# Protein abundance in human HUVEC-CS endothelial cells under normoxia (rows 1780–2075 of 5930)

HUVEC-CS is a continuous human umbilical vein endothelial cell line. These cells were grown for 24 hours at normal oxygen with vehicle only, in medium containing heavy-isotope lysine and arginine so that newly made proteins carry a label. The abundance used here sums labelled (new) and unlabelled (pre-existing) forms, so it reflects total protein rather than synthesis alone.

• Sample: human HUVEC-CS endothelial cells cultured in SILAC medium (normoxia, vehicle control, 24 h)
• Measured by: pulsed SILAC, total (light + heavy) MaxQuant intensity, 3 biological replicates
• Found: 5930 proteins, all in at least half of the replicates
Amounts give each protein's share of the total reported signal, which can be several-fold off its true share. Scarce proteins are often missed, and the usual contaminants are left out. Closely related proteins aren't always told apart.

COMM domain-containing protein 9 (COMMD9) [Q9P000]: 42 ppm; BAR/IMD domain-containing adapter protein 2-like 1 (BAIAP2L1) [Q9UHR4]: 42 ppm; Nucleoporin SEH1 (SEH1L) [Q96EE3]: 42 ppm; Glycogen debranching enzyme (AGL) [P35573]: 42 ppm; U3 small nucleolar RNA-associated protein 4 homolog (UTP4) [Q969X6]: 42 ppm; Rho guanine nucleotide exchange factor 16 (ARHGEF16) [Q5VV41]: 42 ppm; Pterin-4-alpha-carbinolamine dehydratase (PCBD1) [P61457]: 42 ppm; 2',5'-phosphodiesterase 12 (PDE12) [Q6L8Q7]: 42 ppm; Protein FAM3C (FAM3C) [Q92520]: 42 ppm; Ras-related protein Rab-8A (RAB8A) [P61006]: 42 ppm; TIP41-like protein (TIPRL) [O75663]: 42 ppm; Rho-associated protein kinase 1 (ROCK1) [Q13464]: 42 ppm; Isopentenyl-diphosphate Delta-isomerase 1 (IDI1) [Q13907]: 42 ppm; Alpha-ketoglutarate-dependent dioxygenase FTO (FTO) [Q9C0B1]: 42 ppm; Guanine nucleotide exchange factor VAV2 (VAV2) [P52735]: 42 ppm; Protein NDRG3 (NDRG3) [Q9UGV2]: 42 ppm; Proline-rich AKT1 substrate 1 (AKT1S1) [Q96B36]: 42 ppm; Double-strand-break repair protein rad21 homolog (RAD21) [O60216]: 42 ppm; ATP synthase F(1) complex subunit delta, mitochondrial (ATP5F1D) [P30049]: 42 ppm; DnaJ homolog subfamily C member 3 (DNAJC3) [Q13217]: 42 ppm; Zinc finger CCCH domain-containing protein 11A (ZC3H11A) [O75152]: 41 ppm; tRNA (adenine(58)-N(1))-methyltransferase catalytic subunit TRMT61A (TRMT61A) [Q96FX7]: 41 ppm; Cold-inducible RNA-binding protein (CIRBP) [Q14011]: 41 ppm.
Hydroxysteroid dehydrogenase-like protein 2 (HSDL2) [Q6YN16]: 41 ppm; Protein LTV1 homolog (LTV1) [Q96GA3]: 41 ppm; E3 ubiquitin-protein ligase RBX1 (RBX1) [P62877]: 41 ppm; DNA-directed RNA polymerase I subunit RPA1 (POLR1A) [O95602]: 41 ppm; Ubiquitin recognition factor in ER-associated degradation protein 1 (UFD1) [Q92890]: 41 ppm; Mitogen-activated protein kinase 14 (MAPK14) [Q16539]: 41 ppm; Sterol O-acyltransferase 1 (SOAT1) [P35610]: 41 ppm; Small ribosomal subunit protein mS27 (MRPS27) [Q92552]: 41 ppm; Transcriptional repressor p66-beta (GATAD2B) [Q8WXI9]: 41 ppm; GRIP1-associated protein 1 (GRIPAP1) [Q4V328]: 41 ppm; Small ribosomal subunit protein uS9m (MRPS9) [P82933]: 41 ppm; Splicing factor 45 (RBM17) [Q96I25]: 41 ppm; Nuclear receptor coactivator 5 (NCOA5) [Q9HCD5]: 41 ppm; Sulfhydryl oxidase 2 (QSOX2) [Q6ZRP7]: 41 ppm; Acyl-protein thioesterase 1 (LYPLA1) [O75608]: 41 ppm; Protein AAR2 homolog (AAR2) [Q9Y312]: 41 ppm; Proteolipid protein 2 (PLP2) [Q04941]: 41 ppm; Rap1 GTPase-GDP dissociation stimulator 1 (RAP1GDS1) [P52306]: 41 ppm; Phosphatidylinositol 3-kinase regulatory subunit beta (PIK3R2) [O00459]: 40 ppm; Immunoglobulin-binding protein 1 (IGBP1) [P78318]: 40 ppm; Nucleoporin NUP188 (NUP188) [Q5SRE5]: 40 ppm; ADP-ribosylation factor-like protein 3 (ARL3) [P36405]: 40 ppm; Large ribosomal subunit protein eL43 (RPL37A) [P61513]: 40 ppm.
Regulation of nuclear pre-mRNA domain-containing protein 2 (RPRD2) [Q5VT52]: 40 ppm; Mitochondrial import inner membrane translocase subunit Tim13 (TIMM13) [Q9Y5L4]: 40 ppm; ATP-dependent RNA helicase DHX29 (DHX29) [Q7Z478]: 40 ppm; Succinate--CoA ligase [ADP-forming] subunit beta, mitochondrial (SUCLA2) [Q9P2R7]: 40 ppm; Signal peptidase complex subunit 1 (SPCS1) [Q9Y6A9]: 40 ppm; Reticulon-3 (RTN3) [O95197]: 40 ppm; Zinc finger protein ubi-d4 (DPF2) [Q92785]: 40 ppm; Ribosomal protein uL30-like (RPL7L1) [Q6DKI1]: 40 ppm; DDRGK domain-containing protein 1 (DDRGK1) [Q96HY6]: 40 ppm; Melanoma-associated antigen D2 (MAGED2) [Q9UNF1]: 40 ppm; Coiled-coil and C2 domain-containing protein 1B (CC2D1B) [H7C1U3]: 40 ppm; Transmembrane 9 superfamily member 3 (TM9SF3) [Q9HD45]: 40 ppm; DNA replication complex GINS protein PSF3 (GINS3) [Q9BRX5]: 39 ppm; Cytotoxic granule associated RNA binding protein TIA1 (TIA1) [P31483]: 39 ppm; Protein phosphatase 1F (PPM1F) [P49593]: 39 ppm; Centrosomal protein of 170 kDa (CEP170) [Q5SW79]: 39 ppm; Ubiquitin-conjugating enzyme E2 K (UBE2K) [P61086]: 39 ppm; UPF0489 protein C5orf22 (C5orf22) [Q49AR2]: 39 ppm; Insulin-like growth factor 2 mRNA-binding protein 1 (IGF2BP1) [Q9NZI8]: 39 ppm; Unconventional myosin-VI (MYO6) [Q9UM54]: 39 ppm; Kinesin-like protein KIF2A (KIF2A) [O00139]: 39 ppm; Lymphokine-activated killer T-cell-originated protein kinase (PBK) [Q96KB5]: 39 ppm; tRNA (adenine(58)-N(1))-methyltransferase non-catalytic subunit TRM6 (TRMT6) [Q9UJA5]: 39 ppm.
Sorting nexin-9 (SNX9) [Q9Y5X1]: 39 ppm; Syntaxin-12 (STX12) [Q86Y82]: 39 ppm; Coiled-coil domain-containing protein 50 (CCDC50) [Q8IVM0]: 39 ppm; CDKN2AIP N-terminal-like protein (CDKN2AIPNL) [Q96HQ2]: 39 ppm; Parafibromin (CDC73) [Q6P1J9]: 39 ppm; Ubiquitin carboxyl-terminal hydrolase 39 (USP39) [Q53GS9]: 39 ppm; Replication factor C subunit 5 (RFC5) [P40937]: 39 ppm; Interferon-induced 35 kDa protein (IFI35) [P80217]: 38 ppm; U4/U6 small nuclear ribonucleoprotein Prp3 (PRPF3) [O43395]: 38 ppm; ER membrane protein complex subunit 5 (MMGT1) [Q8N4V1]: 38 ppm; Cysteine--tRNA ligase, cytoplasmic (CARS1) [P49589]: 38 ppm; Dr1-associated corepressor (DRAP1) [Q14919]: 38 ppm; Programmed cell death protein 2-like (PDCD2L) [Q9BRP1]: 38 ppm; Protein CutA (CUTA) [O60888]: 38 ppm; AP-2 complex subunit alpha-2 (AP2A2) [O94973]: 38 ppm; WD repeat-containing protein 75 (WDR75) [Q8IWA0]: 38 ppm; Alpha-parvin (PARVA) [Q9NVD7]: 38 ppm; Alpha-globin transcription factor CP2 (TFCP2) [Q12800]: 38 ppm; BPTF-associated chromatin complex component 1 (BACC1) [Q8IXM2]: 38 ppm; CCAAT/enhancer-binding protein zeta (CEBPZ) [Q03701]: 38 ppm; WW domain-binding protein 11 (WBP11) [Q9Y2W2]: 38 ppm; Transcriptional repressor p66-alpha (GATAD2A) [Q86YP4]: 38 ppm; Lysosome-associated membrane glycoprotein 2 (LAMP2) [P13473]: 38 ppm.
Citron Rho-interacting kinase (CIT) [O14578]: 38 ppm; Abnormal spindle-like microcephaly-associated protein (ASPM) [Q8IZT6]: 38 ppm; Ribosome quality control complex subunit TCF25 (TCF25) [Q9BQ70]: 38 ppm; Endophilin-B2 (SH3GLB2) [Q9NR46]: 38 ppm; ATPase GET3 (GET3) [O43681]: 38 ppm; RNA 2'-O-methyltransferase FBLL1 (FBLL1) [A6NHQ2]: 38 ppm; G-rich sequence factor 1 (GRSF1) [Q12849]: 38 ppm; Lethal(2) giant larvae protein homolog 1 (LLGL1) [Q15334]: 38 ppm; E3 UFM1-protein ligase 1 (UFL1) [O94874]: 38 ppm; Serine/threonine-protein phosphatase 6 regulatory subunit 1 (PPP6R1) [Q9UPN7]: 38 ppm; Adipose-secreted signaling protein (ADISSP) [Q9GZN8]: 38 ppm; Agrin (AGRN) [O00468]: 37 ppm; Ubiquitin carboxyl-terminal hydrolase 24 (USP24) [Q9UPU5]: 37 ppm; COP9 signalosome complex subunit 6 (COPS6) [Q7L5N1]: 37 ppm; Transportin-3 (TNPO3) [Q9Y5L0]: 37 ppm; Replication factor C subunit 3 (RFC3) [P40938]: 37 ppm; Sodium-coupled neutral amino acid symporter 2 (SLC38A2) [Q96QD8]: 37 ppm; Liprin-alpha-1 (PPFIA1) [Q13136]: 37 ppm; RNA 3'-terminal phosphate cyclase (RTCA) [O00442]: 37 ppm; Pumilio homolog 1 (PUM1) [Q14671]: 37 ppm; DnaJ homolog subfamily C member 2 (DNAJC2) [Q99543]: 37 ppm; Translation initiation factor eIF2B subunit alpha (EIF2B1) [Q14232]: 37 ppm; Symplekin (SYMPK) [Q92797]: 37 ppm.
Exosome complex component RRP40 (EXOSC3) [Q9NQT5]: 37 ppm; AP-3 complex subunit mu-1 (AP3M1) [Q9Y2T2]: 37 ppm; Myosin phosphatase Rho-interacting protein (MPRIP) [Q6WCQ1]: 37 ppm; Golgin subfamily A member 3 (GOLGA3) [Q08378]: 37 ppm; Serine/threonine-protein phosphatase 4 catalytic subunit (PPP4C) [P60510]: 37 ppm; HEAT repeat-containing protein 3 (HEATR3) [Q7Z4Q2]: 37 ppm; Peptidyl-tRNA hydrolase 2, mitochondrial (PTRH2) [Q9Y3E5]: 37 ppm; NF-kappa-B-repressing factor (NKRF) [O15226]: 37 ppm; Egl nine homolog 1 (EGLN1) [Q9GZT9]: 37 ppm; Regulator of MON1-CCZ1 complex (RMC1) [Q96DM3]: 37 ppm; Exosome complex component RRP45 (EXOSC9) [Q06265]: 36 ppm; Spliceosome-associated protein CWC27 homolog (CWC27) [Q6UX04]: 36 ppm; Macrophage-capping protein (CAPG) [P40121]: 36 ppm; Epiplakin (EPPK1) [P58107]: 36 ppm; Pre-mRNA-splicing factor ATP-dependent RNA helicase DHX16 (DHX16) [O60231]: 36 ppm; Squalene synthase (FDFT1) [P37268]: 36 ppm; L-aminoadipate-semialdehyde dehydrogenase-phosphopantetheinyl transferase (AASDHPPT) [Q9NRN7]: 36 ppm; Serine/threonine-protein kinase WNK1 (WNK1) [Q9H4A3]: 36 ppm; Elongator complex protein 2 (ELP2) [Q6IA86]: 36 ppm; Peptidyl-prolyl cis-trans isomerase-like 4 (PPIL4) [Q8WUA2]: 36 ppm; Chaperone Ric-8A (RIC8A) [Q9NPQ8]: 36 ppm; Desmoplakin (DSP) [P15924]: 36 ppm; GTPase-activating protein and VPS9 domain-containing protein 1 (GAPVD1) [Q14C86]: 36 ppm.
IST1 homolog (IST1) [P53990]: 36 ppm; Splicing factor 3A subunit 2 (SF3A2) [Q15428]: 36 ppm; Glycine cleavage system H protein, mitochondrial (GCSH) [P23434]: 36 ppm; 60S ribosomal export protein NMD3 (NMD3) [Q96D46]: 36 ppm; 2-hydroxyacyl-CoA lyase 2 (ILVBL) [A1L0T0]: 36 ppm; Serine/threonine-protein kinase OSR1 (OXSR1) [O95747]: 36 ppm; Procollagen-lysine,2-oxoglutarate 5-dioxygenase 2 (PLOD2) [O00469]: 36 ppm; Ubiquitin-associated and SH3 domain-containing protein B (UBASH3B) [Q8TF42]: 36 ppm; Glycogenin-1 (GYG1) [P46976]: 36 ppm; Nucleolar complex protein 3 homolog (NOC3L) [Q8WTT2]: 36 ppm; Nuclear factor NF-kappa-B p105 subunit (NFKB1) [P19838]: 36 ppm; Aspartate--tRNA ligase, mitochondrial (DARS2) [Q6PI48]: 36 ppm; Tyrosine--tRNA ligase, mitochondrial (YARS2) [Q9Y2Z4]: 36 ppm; Cysteine protease ATG4B (ATG4B) [Q9Y4P1]: 36 ppm; Choline-phosphate cytidylyltransferase A (PCYT1A) [P49585]: 36 ppm; Probable ATP-dependent RNA helicase DDX20 (DDX20) [Q9UHI6]: 35 ppm; Nucleolar complex protein 4 homolog (NOC4L) [Q9BVI4]: 35 ppm; MMS19 nucleotide excision repair protein homolog (MMS19) [Q96T76]: 35 ppm; Tapasin (TAPBP) [O15533]: 35 ppm; Delta(14)-sterol reductase LBR (LBR) [Q14739]: 35 ppm; Protein kinase C iota type (PRKCI) [P41743]: 35 ppm; Centrosomal protein of 131 kDa (CEP131) [Q9UPN4]: 35 ppm; RNA-binding motif, single-stranded-interacting protein 2 (RBMS2) [Q15434]: 35 ppm.
Cyclin-dependent kinase 5 (CDK5) [Q00535]: 35 ppm; Palmitoyl-protein thioesterase ABHD10, mitochondrial (ABHD10) [Q9NUJ1]: 35 ppm; Oxysterol-binding protein-related protein 8 (OSBPL8) [Q9BZF1]: 35 ppm; Peptidyl-prolyl cis-trans isomerase FKBP8 (FKBP8) [Q14318]: 35 ppm; Leucine-rich repeat and WD repeat-containing protein 1 (LRWD1) [Q9UFC0]: 35 ppm; NAD(P)H-hydrate epimerase (NAXE) [Q8NCW5]: 35 ppm; Cleavage and polyadenylation specificity factor subunit 2 (CPSF2) [Q9P2I0]: 35 ppm; Dynactin subunit 4 (DCTN4) [Q9UJW0]: 35 ppm; Nesprin-2 (SYNE2) [Q8WXH0]: 35 ppm; Amyloid-beta precursor protein (APP) [P05067]: 35 ppm; Protein MAK16 homolog (MAK16) [Q9BXY0]: 35 ppm; Membrane-bound acylglycerophosphatidylinositol O-acyltransferase MBOAT7 (MBOAT7) [Q96N66]: 35 ppm; Ubiquitin-protein ligase E3C (UBE3C) [Q15386]: 35 ppm; Exosome complex component CSL4 (EXOSC1) [Q9Y3B2]: 35 ppm; Kinetochore protein NDC80 homolog (NDC80) [O14777]: 35 ppm; Dual specificity mitogen-activated protein kinase kinase 2 (MAP2K2) [P36507]: 34 ppm; PHD finger protein 6 (PHF6) [Q8IWS0]: 34 ppm; Erbin (ERBIN) [Q96RT1]: 34 ppm; Osteoclast-stimulating factor 1 (OSTF1) [Q92882]: 34 ppm; Caspase-2 (CASP2) [P42575]: 34 ppm; U6 snRNA-associated Sm-like protein LSm4 (LSM4) [Q9Y4Z0]: 34 ppm; ELKS/Rab6-interacting/CAST family member 1 (ERC1) [Q8IUD2]: 34 ppm; N-terminal kinase-like protein (SCYL1) [Q96KG9]: 34 ppm.
Ras-related protein Ral-A (RALA) [P11233]: 34 ppm; F-actin-uncapping protein LRRC16A (CARMIL1) [Q5VZK9]: 34 ppm; FK506-binding protein 15 (FKBP15) [Q5T1M5]: 34 ppm; Fragile X messenger ribonucleoprotein 1 (FMR1) [Q06787]: 34 ppm; Glutaredoxin-related protein 5, mitochondrial (GLRX5) [Q86SX6]: 34 ppm; Dolichyl-diphosphooligosaccharide--protein glycosyltransferase subunit DAD1 (DAD1) [P61803]: 34 ppm; U6 snRNA-associated Sm-like protein LSm5 (LSM5) [Q9Y4Y9]: 34 ppm; THO complex subunit 2 (THOC2) [Q8NI27]: 34 ppm; UDP-glucose 4-epimerase (GALE) [Q14376]: 34 ppm; Large ribosomal subunit protein mL39 (MRPL39) [Q9NYK5]: 34 ppm; Pituitary tumor-transforming gene 1 protein-interacting protein (PTTG1IP) [P53801]: 34 ppm; Bifunctional arginine demethylase and lysyl-hydroxylase JMJD6 (JMJD6) [Q6NYC1]: 34 ppm; Deoxycytidylate deaminase (DCTD) [P32321]: 34 ppm; Small ribosomal subunit protein uS17m (MRPS17) [Q9Y2R5]: 34 ppm; Telomere-associated protein RIF1 (RIF1) [Q5UIP0]: 34 ppm; Probable E3 ubiquitin-protein ligase HERC4 (HERC4) [Q5GLZ8]: 34 ppm; Aurora kinase A (AURKA) [O14965]: 34 ppm; Insulin-like growth factor-binding protein 7 (IGFBP7) [Q16270]: 34 ppm; Complex I assembly factor ACAD9, mitochondrial (ACAD9) [Q9H845]: 34 ppm; Acylglycerol kinase, mitochondrial (AGK) [Q53H12]: 34 ppm; CD70 antigen (CD70) [P32970]: 34 ppm; m7GpppX diphosphatase (DCPS) [Q96C86]: 33 ppm; Cleavage and polyadenylation specificity factor subunit 3 (CPSF3) [Q9UKF6]: 33 ppm.
Protein CIP2A (CIP2A) [Q8TCG1]: 33 ppm; Tetratricopeptide repeat protein 4 (TTC4) [O95801]: 33 ppm; Polynucleotide 5'-hydroxyl-kinase NOL9 (NOL9) [Q5SY16]: 33 ppm; Protein bicaudal D homolog 2 (BICD2) [Q8TD16]: 33 ppm; Large ribosomal subunit protein uL4m (MRPL4) [Q9BYD3]: 33 ppm; ATP-binding cassette sub-family D member 3 (ABCD3) [P28288]: 33 ppm; DNA-directed RNA polymerase II subunit RPB4 (POLR2D) [O15514]: 33 ppm; Protein arginine N-methyltransferase 3 (PRMT3) [O60678]: 33 ppm; Cytochrome c oxidase copper chaperone (COX17) [Q14061]: 33 ppm; Exocyst complex component 4 (EXOC4) [Q96A65]: 33 ppm; Fanconi anemia group I protein (FANCI) [Q9NVI1]: 33 ppm; Activity-dependent neuroprotector homeobox protein (ADNP) [Q9H2P0]: 33 ppm; Nucleoporin Nup37 (NUP37) [Q8NFH4]: 33 ppm; Diablo IAP-binding mitochondrial protein (DIABLO) [Q9NR28]: 33 ppm; Prolyl 4-hydroxylase subunit alpha-1 (P4HA1) [P13674]: 33 ppm; Cofilin-2 (CFL2) [Q9Y281]: 33 ppm; Fanconi anemia group D2 protein (FANCD2) [Q9BXW9]: 33 ppm; Cleavage stimulation factor subunit 1 (CSTF1) [Q05048]: 33 ppm; Cytochrome c oxidase subunit 7A2-like, mitochondrial (COX7A2L) [O14548]: 33 ppm; PIH1 domain-containing protein 1 (PIH1D1) [Q9NWS0]: 33 ppm; U3 small nucleolar ribonucleoprotein protein MPP10 (MPHOSPH10) [O00566]: 33 ppm; Signal transducing adapter molecule 2 (STAM2) [O75886]: 33 ppm; SUN domain-containing protein 2 (SUN2) [Q9UH99]: 33 ppm.
Serine/threonine-protein kinase PRP4 homolog (PRP4K) [Q13523]: 33 ppm; Angio-associated migratory cell protein (AAMP) [Q13685]: 33 ppm; Cytochrome b-c1 complex subunit 8 (UQCRQ) [O14949]: 33 ppm; DNA dC->dU-editing enzyme APOBEC-3B (APOBEC3B) [Q9UH17]: 33 ppm; Translocon-associated protein subunit gamma (SSR3) [Q9UNL2]: 33 ppm; Ethylmalonyl-CoA decarboxylase (ECHDC1) [Q9NTX5]: 33 ppm; Crooked neck-like protein 1 (CRNKL1) [Q9BZJ0]: 33 ppm; Serine/threonine-protein kinase mTOR (MTOR) [P42345]: 33 ppm; Pleckstrin-2 (PLEK2) [Q9NYT0]: 33 ppm; Caldesmon (CALD1) [Q05682]: 33 ppm; Discoidin, CUB and LCCL domain-containing protein 2 (DCBLD2) [Q96PD2]: 32 ppm; Kinesin-like protein KIF15 (KIF15) [Q9NS87]: 32 ppm; Caseinolytic peptidase B protein homolog (CLPB) [H0YGM0]: 32 ppm; CD2 antigen cytoplasmic tail-binding protein 2 (CD2BP2) [O95400]: 32 ppm; Protein DDI1 homolog 2 (DDI2) [Q5TDH0]: 32 ppm; Transmembrane protein 33 (TMEM33) [P57088]: 32 ppm; Sideroflexin-3 (SFXN3) [Q9BWM7]: 32 ppm; Tripartite motif-containing protein 26 (TRIM26) [Q12899]: 32 ppm; DNA replication complex GINS protein SLD5 (GINS4) [Q9BRT9]: 32 ppm; Zinc transporter 7 (SLC30A7) [Q8NEW0]: 32 ppm; Perilipin-2 (PLIN2) [Q99541]: 32 ppm; Chromatin target of PRMT1 protein (CHTOP) [Q9Y3Y2]: 32 ppm; Lipid scramblase CLPTM1L (CLPTM1L) [Q96KA5]: 32 ppm.
Adenylate kinase isoenzyme 6 (AK6) [Q9Y3D8]: 32 ppm; Protein LSM14 homolog A (LSM14A) [Q8ND56]: 32 ppm; WD repeat-containing protein 70 (WDR70) [Q9NW82]: 32 ppm; Flotillin-2 (FLOT2) [Q14254]: 32 ppm; Exosome complex component RRP46 (EXOSC5) [Q9NQT4]: 32 ppm; Progranulin (GRN) [P28799]: 32 ppm; LIM domain-containing protein 1 (LIMD1) [Q9UGP4]: 32 ppm; Pyrroline-5-carboxylate reductase 2 (PYCR2) [Q96C36]: 31 ppm; TP53-binding protein 1 (TP53BP1) [Q12888]: 31 ppm; DNA-directed RNA polymerase II subunit RPB9 (POLR2I) [P36954]: 31 ppm; CLIP-associating protein 2 (CLASP2) [O75122]: 31 ppm; RAB7A-interacting MON1-CCZ1 complex subunit 1 (RIMOC1) [A6NDU8]: 31 ppm; RNA-binding protein 15 (RBM15) [Q96T37]: 31 ppm; Activating signal cointegrator 1 complex subunit 3 (ASCC3) [Q8N3C0]: 31 ppm; tRNA (34-2'-O)-methyltransferase regulator WDR6 (WDR6) [Q9NNW5]: 31 ppm; Ubiquitin-like modifier-activating enzyme ATG7 (ATG7) [O95352]: 31 ppm; V-type proton ATPase subunit C 1 (ATP6V1C1) [P21283]: 31 ppm; Protein LSM14 homolog B (LSM14B) [Q9BX40]: 31 ppm; E3 ubiquitin-protein ligase ZNF598 (ZNF598) [Q86UK7]: 31 ppm; Nucleolar GTP-binding protein 2 (GNL2) [Q13823]: 31 ppm; WD repeat-containing protein 74 (WDR74) [Q6RFH5]: 31 ppm; Serine/threonine-protein phosphatase 6 regulatory ankyrin repeat subunit A (ANKRD28) [O15084]: 31 ppm; NADH dehydrogenase [ubiquinone] iron-sulfur protein 8, mitochondrial (NDUFS8) [O00217]: 31 ppm.
OCIA domain-containing protein 1 (OCIAD1) [Q9NX40]: 31 ppm; NADH dehydrogenase [ubiquinone] 1 alpha subcomplex subunit 2 (NDUFA2) [O43678]: 31 ppm; ATP synthase F(0) complex subunit k, mitochondrial (ATP5MK) [Q96IX5]: 31 ppm; DNA-directed RNA polymerase II subunit RPB3 (POLR2C) [P19387]: 31 ppm; Exportin-7 (XPO7) [Q9UIA9]: 31 ppm; Pre-mRNA-splicing factor ATP-dependent RNA helicase PRP16 (DHX38) [Q92620]: 31 ppm; Pre-mRNA 3'-end-processing factor FIP1 (FIP1L1) [Q6UN15]: 31 ppm; Lanosterol 14-alpha demethylase (CYP51A1) [Q16850]: 31 ppm; ATP-dependent RNA helicase DDX50 (DDX50) [Q9BQ39]: 31 ppm; General transcription factor IIF subunit 1 (GTF2F1) [P35269]: 31 ppm; RNA-binding protein PNO1 (PNO1) [Q9NRX1]: 31 ppm; Ankyrin repeat and KH domain-containing protein 1 (ANKHD1) [Q8IWZ3]: 31 ppm; TRIO and F-actin-binding protein (TRIOBP) [Q9H2D6]: 31 ppm; Interferon regulatory factor 2-binding protein 2 (IRF2BP2) [Q7Z5L9]: 31 ppm; Ubiquitin-like-conjugating enzyme ATG3 (ATG3) [Q9NT62]: 31 ppm; Dolichol-phosphate mannosyltransferase subunit 1 (DPM1) [O60762]: 31 ppm; Surfeit locus protein 4 (SURF4) [O15260]: 31 ppm; Phosphoribosyl pyrophosphate synthase-associated protein 2 (PRPSAP2) [O60256]: 31 ppm; Integrin alpha-2 (ITGA2) [P17301]: 31 ppm; WD repeat-containing protein 3 (WDR3) [Q9UNX4]: 31 ppm.